PTPN1 (Tyrosine-protein phosphatase non-receptor type 1), Homo sapiens (entries 1 to 255 of 1021)

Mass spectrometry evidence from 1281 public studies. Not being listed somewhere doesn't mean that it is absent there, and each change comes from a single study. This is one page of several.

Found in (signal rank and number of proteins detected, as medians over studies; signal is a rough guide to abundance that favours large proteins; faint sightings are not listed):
* N/TERT-1 keratinocytes [no. 230 of 6900 (1 study)]
* iPSC-derived neuronal cells [no. 300 of 7600 (1 study)]
* 451Lu cells [no. 250 of 4000 (1 study)]
* MCF7 and T47D cells [no. 360 of 7400 (1 study)]
* glioma stem cells [no. 350 of 7000 (3 studies, 290 to 1500)]
* mature monocyte-derived dendritic cells (Homo sapiens with human herpesvirus 1) [no. 260 of 3800 (1 study)]
* glioblastoma stem cells [no. 240 of 2900 (2 studies, 160 to 320)]
* SNU-C5 cells (Homo sapiens with Escherichia coli) [no. 420 of 9100 (1 study)]
* UT-7 cells [no. 350 of 5900 (1 study)]
* mature monocyte-derived dendritic cells [no. 280 of 3800 (1 study)]
* monocyte-derived mature dendritic cells (Homo sapiens with Human alphaherpesvirus 1) [no. 290 of 3900 (1 study)]
* bladder cancer cell lines [no. 320 of 4900 (1 study)]
* mature monocyte-derived dendritic cells (Homo sapiens with human herpesvirus 2) [no. 290 of 3800 (1 study)]
* SNU-C5 cells [no. 420 of 8000 (1 study)]
* LM2 cells [no. 440 of 7400 (1 study)]
* 1321N1 cells [no. 550 of 11000 (1 study)]
* CHME3 cells [no. 340 of 3800 (1 study)]
* monocyte-derived mature dendritic cells [no. 350 of 3900 (1 study)]
* C-28/I2 cells [no. 350 of 3800 (1 study)]
* monocyte-derived mature dendritic cells (Homo sapiens with Human alphaherpesvirus 2) [no. 360 of 3900 (1 study)]
* kidney tubular epithelial cells [no. 560 of 9200 (1 study)]
* SW1990 cells [no. 490 of 7000 (1 study)]
* PSN1 cells [no. 580 of 8900 (1 study)]
* renal proximal tubular epithelial cells [no. 530 of 7500 (1 study)]
* Flp-In T-REx 293 cells [no. 560 of 8300 (1 study)]
* pleura [no. 460 of 5500 (1 study)]
* proximal tubular epithelial cells [no. 500 of 6400 (1 study)]
* OECM-1 cells [no. 510 of 6700 (1 study)]
* OMM2.3 cells [no. 360 of 3300 (1 study)]
* HBLAK cells [no. 310 of 2400 (1 study)]
* 1BR3-hTERT cells [no. 550 of 7400 (1 study)]
* renal proximal tubular epithelial cells (Homo sapiens with BK polyomavirus) [no. 560 of 7500 (1 study)]
* OKF6/TERT1 cells [no. 420 of 4100 (1 study)]
* CuFi-5 cells [no. 400 of 3700 (1 study)]
* Hs 578T cells [no. 500 of 5800 (1 study)]
* HMC3 cells [no. 590 of 8100 (2 studies, 450 to 740)]
* SNU-423 cells [no. 570 of 6600 (1 study)]
* SF188 cells [no. 380 of 2800 (1 study)]
* MRC-5 cells (Homo sapiens with Simian adenovirus Y25 with Severe acute respiratory syndrome coronavirus 2) [no. 560 of 5900 (1 study)]
* cultured breast cell line [no. 610 of 6900 (1 study)]
* T24 cells [no. 560 of 5700 (3 studies, 480 to 590)]
* K029A cells [no. 600 of 6600 (1 study)]
* NALM-6 cells [no. 670 of 8100 (1 study)]
* fibroblasts (Homo sapiens with Human betaherpesvirus 5) [no. 620 of 6900 (1 study)]
* SK-MEL-28 cells [no. 640 of 7000 (2 studies, 500 to 780)]
* HSC-6 cells [no. 440 of 3200 (1 study)]
* NCI-H1568 cells [no. 660 of 7200 (1 study)]
* cancer cell lines [no. 660 of 6900 (2 studies, 600 to 710)]
* urothelial tumoroids [no. 490 of 3800 (1 study)]
* T2 cells [no. 550 of 4700 (1 study)]
* BxPC-3 cells [no. 460 of 3300 (3 studies, 460 to 800)]
* B cells [no. 560 of 4900 (2 studies, 240 to 880)]
* ARPE-19 cells [no. 650 of 6600 (2 studies)]
* NCH82 cells [no. 420 of 2600 (1 study)]
* BPH1 cells [no. 320 of 1600 (1 study)]
* HGEK-16 gingival keratinocytes (Homo sapiens with Aggregatibacter actinomycetemcomitans) [no. 470 of 3300 (1 study)]
* OE33 cells [no. 560 of 4600 (2 studies, 470 to 640)]
* B-ALL cells [no. 350 of 1800 (1 study)]
* placenta barrier model [no. 700 of 7000 (1 study)]
* cultured cancer cells [no. 760 of 8300 (1 study)]
* BT-20 cells [no. 650 of 6000 (2 studies, 390 to 920)]
* SU.86.86 cells [no. 750 of 7900 (1 study)]
* osteosarcoma cells [no. 720 of 7100 (1 study)]
* chronic lymphocytic leukemia cells [no. 530 of 3800 (3 studies, 380 to 1000)]
* N/TERT keratinocytes [no. 590 of 4700 (1 study)]
* H226 cells [no. 490 of 3100 (1 study)]
* HBEC3-KT cells [no. 590 of 4600 (1 study)]
* gingival epithelial cells [no. 290 of 1100 (1 study)]
* QH cells [no. 520 of 3500 (1 study)]
* gastric cancer cell lines [no. 760 of 7500 (1 study)]
* urothelial tumor cells [no. 540 of 3700 (1 study)]
* dermal microvascular endothelial cells [no. 720 of 6700 (2 studies, 410 to 1000)]
* lymphoblastoid cells [no. 530 of 3600 (2 studies, 510 to 560)]
* HGEK-16 gingival keratinocytes (Homo sapiens with Aggregatibacter aphrophilus with Aggregatibacter actinomycetemcomitans) [no. 510 of 3300 (1 study)]
* NCI-H660 cells [no. 870 of 9500 (1 study)]
* iPSC-derived neural cells [no. 820 of 8300 (1 study)]
* head and neck squamous cell carcinoma tumor [no. 870 of 9200 (1 study)]
* MEG-01 cells [no. 780 of 7300 (2 studies, 710 to 850)]
* LS1034 cells [no. 810 of 7900 (1 study)]
* ovarian clear cell carcinoma cells [no. 740 of 6100 (1 study)]
* astrocytes (Homo sapiens with Human immunodeficiency virus 1 with Severe acute respiratory syndrome coronavirus 2) [no. 720 of 5600 (1 study)]
* astrocytes (Homo sapiens with Severe acute respiratory syndrome coronavirus 2) [no. 720 of 5600 (1 study)]
* Huh7 cells (Homo sapiens with MERS coronavirus) [no. 800 of 6900 (1 study)]
* MCF7 cells [no. 650 of 4400 (34 studies, middle half 440 to 1100)]
* RKO cells [no. 710 of 5200 (9 studies, middle half 510 to 730)]
* HUVEC [no. 760 of 6000 (7 studies, 220 to 1900)]
* HCCLM3 cells [no. 780 of 5800 (1 study)]
* BLM cells [no. 890 of 7700 (1 study)]
* U251 cells [no. 750 of 5400 (3 studies, 440 to 1200)]
* HGEK-16 gingival keratinocytes (Homo sapiens with Aggregatibacter aphrophilus) [no. 590 of 3300 (1 study)]
* SET-2 cells [no. 780 of 5900 (1 study)]
* BT-474 cells [no. 780 of 5800 (4 studies, 200 to 890)]
* cervical squamous cell carcinoma cells [no. 820 of 6300 (1 study)]
* KM12L4a cells [no. 770 of 5600 (1 study)]
* JeKo-1 cells [no. 770 of 5500 (1 study)]
* HGEK-16 gingival keratinocytes [no. 580 of 3100 (1 study)]
* SK-MEL-147 cells [no. 930 of 8000 (1 study)]
* MCF7-TR cells [no. 590 of 3100 (1 study)]
* OVCAR-3 cells [no. 900 of 7300 (3 studies, 890 to 1400)]
* Calu-3 cells [no. 910 of 7400 (2 studies, 520 to 1300)]
* metastatic pancreatic ductal adenocarcinoma tumor [no. 880 of 7000 (1 study)]
* HFE145 cells [no. 520 of 2400 (1 study)]
* HLE-B3 cells [no. 720 of 4600 (1 study)]
* pancreatic stellate cells [no. 690 of 4200 (1 study)]
* SCC-25 cells [no. 600 of 3300 (1 study)]
* iPSC-derived endothelial cells [no. 870 of 6700 (1 study)]
* SK-MEL-2 cells [no. 860 of 6600 (1 study)]
* MDA-MB-231 cells [no. 720 of 4600 (36 studies, middle half 560 to 860)]
* cholangiocytes [no. 930 of 7500 (1 study)]
* H460 cells [no. 870 of 6500 (1 study)]
* CD8+ CAR-T cells [no. 870 of 6400 (1 study)]
* ES-2 cells [no. 760 of 4800 (1 study)]
* MRC-5 cells [no. 650 of 3500 (3 studies, 580 to 1400)]
* trophectoderm stem cells [no. 600 of 3000 (1 study)]
* JHOC-5 cells [no. 910 of 6900 (2 studies, 720 to 1100)]
* urothelial cells (Homo sapiens with BK polyomavirus) [no. 950 of 7500 (1 study)]
* SiHa cells (Homo sapiens with Human papillomavirus type 16) [no. 690 of 3900 (1 study)]
* CD4+ CAR-T cells [no. 790 of 5100 (1 study)]
* tumor pericytes [no. 830 of 5600 (1 study)]
* THP-1 macrophages (Homo sapiens with Vaccinia virus) [no. 940 of 7200 (1 study)]
* WI-38 cells [no. 560 of 2500 (1 study)]
* urothelial cells [no. 980 of 7500 (1 study)]
* KYSE-270 cells [no. 1000 of 8300 (1 study)]
* dermal lymphatic endothelial cells [no. 770 of 4600 (1 study)]
* SK-HEP-1 cells [no. 680 of 3600 (1 study)]
* HEK293A cells [no. 750 of 4400 (1 study)]
* Caco-2 cells (Homo sapiens with Severe acute respiratory syndrome coronavirus 2) [no. 810 of 5100 (4 studies, 720 to 1300)]
* NB1 cells [no. 1000 of 8300 (2 studies, 1000 to 1100)]
* MDA-MB-231-LM2 cells [no. 860 of 5600 (1 study)]
* peripheral blood mononuclear cells [no. 890 of 5900 (5 studies, 600 to 1900)]
* SW480 cells [no. 940 of 6700 (8 studies, middle half 710 to 1100)]
* MEL202 R625G-DEG cells [no. 1000 of 7900 (1 study)]
* retinal pigment epithelium [no. 980 of 7100 (1 study)]
* iPSC-derived microglia [no. 930 of 6500 (3 studies, 910 to 2000)]
* keratinocytes [no. 740 of 4100 (6 studies, 550 to 1100)]
* A1847 cells [no. 770 of 4400 (1 study)]
* Merkel cell carcinoma xenograft tumor (Homo sapiens with Mus musculus) [no. 1200 of 11000 (1 study)]
* valve interstitial cells [no. 1000 of 7600 (1 study)]
* giant cell tumor of bone cells [no. 980 of 7000 (1 study)]
* Huh7 cells (Homo sapiens with SARS coronavirus) [no. 940 of 6500 (1 study)]
* lung adenocarcinoma cells [no. 990 of 7100 (2 studies, 770 to 1200)]
* oocytes [no. 520 of 1900 (1 study)]
* induced hepatocytes [no. 910 of 5900 (1 study)]
* Calu-3 cells (Homo sapiens with Severe acute respiratory syndrome coronavirus 2) [no. 1000 of 7400 (4 studies, 700 to 1900)]
* endothelial cells [no. 780 of 4300 (1 study)]
* synovial membrane [no. 990 of 7000 (1 study)]
* germinal vesicle oocytes [no. 930 of 6000 (1 study)]
* liver sinusoidal endothelial cells [no. 990 of 6800 (1 study)]
* osteoblasts [no. 1000 of 7100 (1 study)]
* mammary epithelial and breast cancer cell lines [no. 780 of 4300 (1 study)]
* T-REx-293 cells [no. 1000 of 7100 (2 studies, 870 to 1100)]
* WM239A cells [no. 1000 of 7200 (1 study)]
* AC16 cells [no. 970 of 6500 (2 studies, 600 to 1300)]
* U-87 MG cells [no. 870 of 5200 (4 studies, 580 to 1600)]
* cultured adipocytes [no. 930 of 6000 (1 study)]
* MNT-1 cells [no. 920 of 5800 (2 studies, 670 to 1200)]
* gastric tumor tissue [no. 470 of 1500 (1 study)]
* LN-229 cells [no. 540 of 2000 (2 studies, 520 to 560)]
* iPSC-derived myoblasts [no. 920 of 5700 (1 study)]
* mesangial cells [no. 1000 of 6800 (1 study)]
* macrophages [no. 740 of 3600 (2 studies, 730 to 750)]
* MFM223 and MDA-MB-231 cells [no. 1000 of 6900 (1 study)]
* RC-K8 cells [no. 1100 of 7800 (1 study)]
* platelets [no. 710 of 3300 (6 studies, 580 to 780)]
* A375R cells [no. 930 of 5600 (1 study)]
* 293T cells (Homo sapiens with Severe acute respiratory syndrome coronavirus 2) [no. 1100 of 7600 (1 study)]
* GAMG cells [no. 1000 of 7000 (2 studies, 1000 to 1100)]
* gastric tumor tissue immune cells [no. 500 of 1600 (1 study)]
* OVCAR-8 cells [no. 970 of 6000 (3 studies, 460 to 1600)]
* NCI-H23 cells [no. 920 of 5400 (2 studies, 470 to 1400)]
* hCMEC/D3 cells [no. 920 of 5500 (2 studies, 780 to 1100)]
* neurons [no. 950 of 5800 (1 study)]
* induced neurons [no. 960 of 5900 (5 studies, 650 to 1200)]
* iPSC-derived retinal pigment epithelium [no. 1100 of 7600 (1 study)]
* iPSC-derived neurons [no. 1000 of 6800 (6 studies, 850 to 2300)]
* Panc 10.05 cells [no. 930 of 5500 (1 study)]
* Ewing sarcoma cells [no. 1100 of 7300 (1 study)]
* 2-cell embryo [no. 1000 of 6100 (1 study)]
* intracellular in epithelial cells (Pseudomonas aeruginosa with Homo sapiens) [no. 830 of 4200 (1 study)]
* SUM159PT cells [no. 960 of 5600 (6 studies, 710 to 1600)]
* LX-2 cells [no. 1100 of 7300 (2 studies, 940 to 1300)]
* coronary artery endothelial cells [no. 810 of 3900 (4 studies, 550 to 1500)]
* GSC456 glioblastoma stem cells [no. 1100 of 7000 (1 study)]
* PNT1A cells [no. 950 of 5300 (1 study)]
* OV231 cells [no. 1100 of 7200 (1 study)]
* RCC4 cells [no. 1000 of 6300 (1 study)]
* Huh7 cells (Homo sapiens with Severe acute respiratory syndrome coronavirus 2) [no. 1000 of 5900 (2 studies, 820 to 1200)]
* A549 cells (Homo sapiens with Simian adenovirus Y25 with Severe acute respiratory syndrome coronavirus 2) [no. 1100 of 6400 (1 study)]
* OVSAHO cells [no. 930 of 5000 (1 study)]
* monocyte-derived macrophages [no. 830 of 3900 (10 studies, middle half 690 to 980)]
* SEM cells [no. 1200 of 8100 (1 study)]
* DU145 cells [no. 1100 of 6200 (2 studies, 990 to 1100)]
* KBM-7 cells [no. 1200 of 7500 (1 study)]
* A673 cells [no. 1000 of 5900 (2 studies, 650 to 1400)]
* fibroblasts (Homo sapiens with human cytomegalovirus) [no. 1100 of 6600 (1 study)]
* AC16 cells (Homo sapiens with Severe acute respiratory syndrome coronavirus 2) [no. 900 of 4400 (1 study)]
* SD-1 cells [no. 1000 of 5700 (1 study)]
* HPNE cells [no. 960 of 4900 (1 study)]
* pancreatic ductal adenocarcinoma cells [no. 520 of 1400 (1 study)]
* SCC13 cells [no. 900 of 4400 (1 study)]
* MKN45 cells [no. 670 of 2400 (1 study)]
* tonsil [no. 970 of 5000 (1 study)]
* vertebral bone marrow [no. 380 of 760 (1 study)]
* mammary xenograft tumor (Homo sapiens with Mus musculus) [no. 1200 of 8100 (1 study)]
* umbilical vein endothelial cells [no. 880 of 4100 (6 studies, 460 to 1700)]
* T cells [no. 860 of 3900 (6 studies, 630 to 1400)]
* blood platelets [no. 700 of 2600 (4 studies, 490 to 1000)]
* astrocytes [no. 880 of 4000 (3 studies, 650 to 1600)]
* RS4;11 cells [no. 1100 of 5800 (1 study)]
* NCI-H838 cells [no. 780 of 3100 (1 study)]
* CD34+ hematopoietic stem/progenitor cells [no. 1200 of 7000 (1 study)]
* trophoblast stem cells [no. 1000 of 5200 (2 studies, 860 to 1200)]
* LS174T cells [no. 1100 of 6000 (1 study)]
* hepatic stellate cells [no. 1100 of 6400 (1 study)]
* bronchial epithelial cells (Homo sapiens with Severe acute respiratory syndrome coronavirus 2) [no. 1000 of 5400 (1 study)]
* brain microvascular endothelial cells [no. 990 of 4900 (5 studies, 940 to 1200)]
* monocytes (Homo sapiens with Zika virus) [no. 760 of 2800 (1 study)]
* HFFF2 cells (Homo sapiens with Human betaherpesvirus 5) [no. 1200 of 6800 (1 study)]
* endothelial colony forming cells [no. 1300 of 8300 (1 study)]
* RD cells [no. 1200 of 7700 (2 studies, 1000 to 1500)]
* low-density neutrophils [no. 810 of 3200 (1 study)]
* limbal epithelial stem cells [no. 910 of 4100 (1 study)]
* iPSC-derived cardiac cells [no. 1200 of 6800 (1 study)]
* hTERT RPE-1 cells [no. 1200 of 7100 (3 studies, 750 to 1900)]
* A549-hACE2 cells (Homo sapiens with Severe acute respiratory syndrome coronavirus 2) [no. 1200 of 6700 (1 study)]
* double-positive cells [no. 1100 of 5800 (1 study)]
* EA.hy926 cells [no. 1300 of 7900 (2 studies, 920 to 1600)]
* LS180 cells [no. 1500 of 11000 (1 study)]
* NCI-H1975 cells [no. 1100 of 5500 (2 studies)]
* iPSC-derived astrocytes (Homo sapiens with JC polyomavirus) [no. 1200 of 7600 (1 study)]
* A375 cells [no. 1100 of 5900 (14 studies, middle half 680 to 1400)]
* A431 cells [no. 1100 of 6200 (4 studies, 1100 to 1200)]
* Capan-2 cells [no. 710 of 2400 (3 studies, 620 to 1500)]
* KURAMOCHI cells [no. 1000 of 5100 (1 study)]
* iPSC-derived dopaminergic neurons [no. 1400 of 8800 (1 study)]
* bronchial epithelial cells (Homo sapiens with Severe acute respiratory syndrome-related coronavirus) [no. 1100 of 5400 (1 study)]
* neural stem cells [no. 1300 of 8400 (2 studies, 1200 to 1500)]
* LPS141 cells [no. 1200 of 6600 (1 study)]
* C3A cells [no. 860 of 3400 (1 study)]
* colorectal cancer organoids [no. 1200 of 6200 (3 studies, 650 to 2300)]
* MOLT-4 cells [no. 1100 of 5600 (2 studies, 770 to 1400)]
* lentoid bodies [no. 1400 of 8700 (1 study)]
* HSMM-C3 cells [no. 940 of 4100 (1 study)]
* HFFF-TERT fibroblasts (Homo sapiens with Vaccinia virus) [no. 1200 of 6900 (2 studies, 1200 to 1300)]
* A549-hACE2 cells [no. 1200 of 6700 (1 study)]
* lung microvascular endothelial cells [no. 1000 of 4600 (1 study)]
* HaCaT cells [no. 1000 of 4900 (6 studies, 580 to 1300)]
* bile duct [no. 1000 of 4600 (1 study)]
* pericytes [no. 1200 of 6500 (1 study)]
* A-498 cells [no. 1100 of 5300 (2 studies, 980 to 1200)]
* Huh7 cells [no. 1300 of 7200 (11 studies, middle half 870 to 1700)]
* BT12 cells [no. 740 of 2400 (1 study)]
* stem cell-derived cerebral organoids [no. 1100 of 5600 (1 study)]
* luminal progenitor cells [no. 1200 of 5800 (1 study)]
* myospheres [no. 760 of 2500 (1 study)]